**GLYMA_15G192700 – Uncharacterized protein in Glycine max**

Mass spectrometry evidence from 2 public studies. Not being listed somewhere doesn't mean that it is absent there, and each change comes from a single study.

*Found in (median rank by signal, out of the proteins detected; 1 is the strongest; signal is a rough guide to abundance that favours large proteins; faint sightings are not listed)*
• root — rank 2800 of 5500 (1 study)
• leaf — rank 4100 of 7200 (1 study)

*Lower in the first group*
• flooding (2 days) vs non-flooded, in wild type [roots including hypocotyl of 4-day-old soybean seedlings, cultivar Enrei]: 1.6-fold (n=3)